# APZ42_018064 – Cofilin/actin-depolymerizing factor in Daphnia magna

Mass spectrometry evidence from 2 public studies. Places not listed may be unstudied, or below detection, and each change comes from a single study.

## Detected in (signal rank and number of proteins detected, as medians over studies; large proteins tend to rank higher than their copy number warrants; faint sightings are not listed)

whole organism  rank 52 of 2300 (1 study)
gut  rank 120 of 5000 (1 study)
whole body  rank 120 of 4400 (1 study)